Title: Homo sapiens CUEDC1 – CUE domain-containing protein 1

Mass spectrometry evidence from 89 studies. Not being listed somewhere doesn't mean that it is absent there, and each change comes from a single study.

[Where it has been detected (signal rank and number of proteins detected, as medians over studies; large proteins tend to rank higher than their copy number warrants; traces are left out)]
- iPSC-derived dopaminergic neurons [no. 2500 of 8800 (1 study)]
- Hs 578T cells [no. 3100 of 5500 (1 study)]
- BT-549 cells [no. 2900 of 4800 (1 study)]
- BT-474 cells [no. 3300 of 6100 (3 studies, 3100 to 5600)]
- left ventricle [no. 3100 of 5000 (1 study)]
- skeletal muscle [no. 3100 of 4900 (2 studies, 3000 to 3200)]
- T47D cells [no. 3100 of 4800 (1 study)]
- SNU-387 cells [no. 3600 of 6300 (2 studies, 3000 to 4100)]
- HCT116 cells [no. 3900 of 7400 (5 studies, 3400 to 6700)]
- dermal fibroblasts [no. 3900 of 7100 (2 studies, 2500 to 5400)]
- Merkel cell carcinoma xenograft tumor (Homo sapiens with Mus musculus) [no. 4800 of 11000 (1 study)]
- substantia nigra [no. 3400 of 5200 (1 study)]
- MRC-5 cells [no. 3700 of 5900 (1 study)]
- MRC-5 cells (Homo sapiens with Simian adenovirus Y25 with Severe acute respiratory syndrome coronavirus 2) [no. 3800 of 5900 (1 study)]
- U2OS cells [no. 4300 of 7600 (3 studies, 3700 to 5300)]
- A549 cells [no. 4400 of 7900 (9 studies, middle half 3900 to 5000)]
- SW480 cells [no. 4600 of 8500 (3 studies, 3800 to 6200)]
- neural progenitor cells [no. 3800 of 5700 (1 study)]
- double-positive cells [no. 3800 of 5800 (1 study)]
- right atrium [no. 3600 of 5300 (1 study)]
- SH-SY5Y cells [no. 4600 of 8400 (1 study)]
- PC-3 cells [no. 4400 of 7700 (2 studies, 2800 to 6000)]
- left atrium [no. 3700 of 5300 (1 study)]
- HEK293T cells [no. 4600 of 8200 (2 studies, 2400 to 6700)]
- breast [no. 4400 of 7300 (1 study)]
- neurons [no. 3900 of 5800 (1 study)]
- cerebral organoids [no. 4100 of 6100 (1 study)]
- fibroblasts [no. 4600 of 7300 (1 study)]
- fibroblasts (Homo sapiens with Murine respirovirus) [no. 4600 of 7300 (1 study)]
- choroid plexus organoids [no. 4300 of 6300 (1 study)]
- GAMG cells [no. 4500 of 6600 (1 study)]
- glioma stem cells [no. 5100 of 8500 (2 studies, 4700 to 5500)]
- A549 cells (Homo sapiens with Simian adenovirus Y25 with Severe acute respiratory syndrome coronavirus 2) [no. 4500 of 6400 (1 study)]
- HMC3 cells [no. 5300 of 8200 (1 study)]
- PANC-1 cells [no. 5400 of 7800 (1 study)]
- 1321N1 cells [no. 6600 of 11000 (1 study)]
- A549 cells (Homo sapiens with Influenza A virus) [no. 5900 of 8800 (2 studies, 5900 to 6000)]
- Flp-In T-REx 293 cells [no. 5800 of 8300 (1 study)]
- iPSC-derived neural cells [no. 5800 of 8300 (1 study)]
- HEK293 cells [no. 6000 of 8700 (1 study)]
- SK-MEL-28 cells [no. 6800 of 11000 (1 study)]
- NCI-H660 cells [no. 6400 of 9500 (1 study)]

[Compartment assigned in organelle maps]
- cytosol, including cytoskeleton [HCC827 cells, NCI-H322 cells, U251 cells]
- cytosol [U2OS cells, HEK293 cells, SGBS preadipocytes]

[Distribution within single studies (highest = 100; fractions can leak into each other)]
- soft tissue cancer cell lines 100, bone cancer cell lines 98, central nervous system cancer cell lines 79, kidney cancer cell lines 77, down to haematopoietic and lymphoid cancer cell lines 13
- MCF7 cells 100, HCC1954 cells 50, HCC70 cells 49, HCC1937 cells 47, down to HCC1569 cells 38
- HCC1419 cells 100, MDA-MB-157 cells 96, T47D cells 88, MCF7 cells 79, down to BT-20 cells 35
- SUM185PE cells 100, HCC1937 cells 78, HCC1599 cells 60, MDA-MB-231 cells 49, down to HCC2157 cells 34
- SNU-387 cells 100, HLF cells 43, HLE cells 39, SNU-182 cells 26, down to HepG2 cells 2
- SNU-387 cells 100, HLF cells 42, HLE cells 39, SNU-182 cells 26, down to HepG2 cells 2

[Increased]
- gefitinib (48 h) vs untreated, both with control siRNA — human A431 epidermoid carcinoma cells — 1.3x (n=3)
- term vs second trimester gestation — extracellular vesicles isolated from human amniotic fluid — 2.8x (n=6)
- osteogenic induction for 14 days vs growth medium (day 0), mock control cells — human ASC/TERT1 adipose-derived mesenchymal stem cells carrying an empty vector — 1.7x (n=3)
- osteogenic induction for 14 days vs growth medium (day 0), control shRNA cells — human ASC/TERT1 adipose-derived mesenchymal stem cells carrying a control shRNA vector — 2x (n=3)
- embryoid bodies vs iPSCs — embryoid bodies differentiated from human hi12 iPSCs vs human hi12 induced pluripotent stem cells — 5.5x (n=3)
- embryoid body differentiation vs undifferentiated stem cells — embryoid bodies differentiated from human H9 embryonic stem cells vs human H9 embryonic stem cells — 1.6x (n=3)
- embryoid body differentiation vs undifferentiated stem cells — embryoid bodies differentiated from human HS980 embryonic stem cells vs human HS980 embryonic stem cells — 1.3x (n=3)
- doxycycline-induced SPG7 E409Q vs uninduced (DMSO) — human HEK cells with inducible His-tagged SPG7 — 1.7x (n=5)
- PHD2 and GSTP1 double knockout vs control — human HT29 colorectal cancer cells — 1.8x (n=3)
- 10 µM DUBTAC A1 (48 h) vs DMSO — human Huh7 cells — 1.8x (n=3)
- day 4 vs day 0 of neuronal differentiation — H9 human embryonic stem cells differentiating into induced neurons by NGN2 induction — 1.6x (n=2)
- day 6 vs day 0 of neuronal differentiation — H9 human embryonic stem cells differentiating into induced neurons by NGN2 induction — 2.1x (n=2)
- day 8 vs day 0 of neuronal differentiation — H9 human embryonic stem cells differentiating into induced neurons by NGN2 induction — 2.6x (n=2)
- day 10 vs day 0 of neuronal differentiation — H9 human embryonic stem cells differentiating into induced neurons by NGN2 induction — 2.6x (n=2)
- day 12 vs day 0 of neuronal differentiation — H9 human embryonic stem cells differentiating into induced neurons by NGN2 induction — 2.8x (n=2)
- day 7 of neuronal induction vs undifferentiated iPSCs — human iPSC-derived cells carrying doxycycline-inducible NGN2, cultured feeder-free — quantified only in Day 7 neurons (n=3)
- day 14 of neuronal induction vs undifferentiated iPSCs — human iPSC-derived cells carrying doxycycline-inducible NGN2, cultured feeder-free — quantified only in Day 14 neurons (n=3)
- iPSC-derived endothelial cells (day 21) vs undifferentiated iPSCs — human iPSC-derived endothelial cells vs human induced pluripotent stem cells — quantified only in iEC (n=3)
- day 7 of neuronal differentiation vs undifferentiated iPSCs — human KOLF2.1J iPSCs differentiated into neurons in culture — quantified only in day 7 (n=5)
- day 10 of neuronal differentiation vs undifferentiated iPSCs — human KOLF2.1J iPSCs differentiated into neurons in culture — quantified only in day 10 (n=5)
- day 14 of neuronal differentiation vs undifferentiated iPSCs — human KOLF2.1J iPSCs differentiated into neurons in culture — quantified only in day 14 (n=5)
- day 21 of neuronal differentiation vs undifferentiated iPSCs — human KOLF2.1J iPSCs differentiated into neurons in culture — quantified only in day 21 (n=5)
- day 28 of neuronal differentiation vs undifferentiated iPSCs — human KOLF2.1J iPSCs differentiated into neurons in culture — quantified only in day 28 (n=5)
- day 4 of differentiation vs day 0 iPSCs — human Ff-I01 iPSCs differentiated into hepatocyte-like cells in 2D culture — 2.1x (n=2)
- day 7 of differentiation vs day 0 iPSCs — human Ff-I01 iPSCs differentiated into hepatocyte-like cells in 2D culture — 2x (n=3)
- palbociclib (7 days) vs DMSO, in serum-containing medium — human MDA-MB-231 breast cancer cells — 1.6x (n=2)
- palbociclib (7 days) vs DMSO, serum-free medium for the last 24 h — human MDA-MB-231 breast cancer cells — 1.4x (n=3)
- PC3 prostate cancer cells vs benign RWPE-1 cells, both in MEM — human PC3 prostate cancer cells vs human RWPE-1 benign prostate epithelial cells — 3.2x (n=3)

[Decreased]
- CR-1-31-B (10 nM, 36 h) vs DMSO — human A375 melanoma cells — quantified only in A375 DMSO (n=4)
- adrenocortical tumour vs normal adrenal tissue — adrenal gland tissue from children — 1.5x (n=32)
- 5 µM FRB44 vs untreated — patient-derived GNS166 glioma stem cells cultured as adherent neural stem cell cultures — 1.6x (n=4)
- indisulam (24 h) vs DMSO — human HCT116 cells — 2.4x (n=6)
- chronic heat stress 39 °C for 1 day vs 37 °C, wild type — human HEK293T cells — 1.8x (n=3)
- miR-34a vs negative control siRNA — human HEK293T cells — 1.5x (n=5)
- abasic-modified miR-34a vs negative control siRNA — human HEK293T cells — 1.3x (n=5)
- MLN4924 vs DMSO in complete medium — human HEK293T cells — 1.6x (n=4)
- narciclasine (24 h) vs DMSO — human HMC3 microglial cells — 2.3x (n=3)
- iPSC 201B7 vs parental dermal fibroblasts — human induced pluripotent stem cells 201B7 vs human dermal fibroblasts HDF1388 in culture — quantified only in Fibroblasts (n=3)
- passage 0 vs day 17 of differentiation — human induced pluripotent stem cells differentiated into keratinocytes in culture — 2.3x (n=5)
- differentiation day 3 (72 h) vs proliferating myoblasts (day -1) — immortalized human KM155C25 skeletal muscle satellite cells — 1.4x (n=3)
- differentiation day 4 (96 h) vs proliferating myoblasts (day -1) — immortalized human KM155C25 skeletal muscle satellite cells — 1.5x (n=3)
- tamoxifen-resistant (TAMR) vs parental, both serum-starved and unstimulated — human MCF7 breast cancer cells — 2.9x (n=3)
- long-term estrogen-deprived (LTED) cells in their own estrogen-free medium vs parental cells in normal medium — human MCF7 breast cancer cells — 2.1x (n=3)
- long-term estrogen deprivation vs parental regular medium — human MCF7 breast cancer cells — 2.3x (n=3)
- etoposide-resistant WERI-ETOR vs parental WERI-RB1 — human WERI-RB1 retinoblastoma cells — 2.5x (n=5)

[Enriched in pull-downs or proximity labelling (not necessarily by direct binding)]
- PLK1-3HA pull-down vs control pull-down — anti-HA pull-downs from human cultured cells arrested in mitosis with nocodazole and treated with BI-2536 — quantified only in PLK1-3HA (n=6)
- Kir2.1 Δ314-315 mutant BioID vs transmembrane control BioID — BirA*-FLAG bait BioID streptavidin pull-downs from human Flp-In T-REx 293 cells — quantified only in Kir2.1 mutant (n=3)
- mature ISG15 bait vs eDHFR bait, both with interferon-α for 24 h — anti-FLAG Virotrap particle pull-downs from human HEK293T cells — quantified only in ISG15 + IFN (n=4)
- non-conjugatable ISG15 bait vs eDHFR bait, both with interferon-α for 24 h — anti-FLAG Virotrap particle pull-downs from human HEK293T cells — quantified only in ISG15 GG>AA + IFN (n=4)
- ISG15 precursor bait vs eDHFR bait, both with interferon-α for 24 h — anti-FLAG Virotrap particle pull-downs from human HEK293T cells — quantified only in pre-ISG15 + IFN (n=4)
- ubiquitin pull-down vs empty beads — Strep-Tactin pull-downs from human HEK293T cell lysate — quantified only in ubiquitin (n=3)
- APEX2-ULK1 wild type vs APEX2 alone, both tethered to mitochondria — APEX2 proximity-labelling streptavidin pull-downs from human U2OS Flp-In T-REx cells expressing mitochondria-anchored FRB-FIS1 — quantified only in ULK1 wild-type (n=3)

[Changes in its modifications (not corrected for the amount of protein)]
- K228 ubiquitylation (GlyGly on lysine) (Q9NWM3): atrial fibrillation vs sinus rhythm — left atrial appendage tissue of patients undergoing cardiac valve surgery — 1.8x higher (n=3)
- S10 phosphorylation (Q9NWM3): vvDD-IL2 vaccinia virus infection vs mock — human PANC-1 pancreatic carcinoma cells — 2.2x higher (n=4)
- S286 phosphorylation (Q9NWM3): vvDD-IL2 vaccinia virus infection vs mock — human PANC-1 pancreatic carcinoma cells — 1.6x higher (n=4)
- S345 phosphorylation (Q9NWM3): 10% serum (10 min) vs untreated — human BT-474 cells — 18x lower (n=4)
- S9 phosphorylation (Q9NWM3): vvDD-IL2 vaccinia virus infection vs mock — human PANC-1 pancreatic carcinoma cells — 1.3x higher (n=4)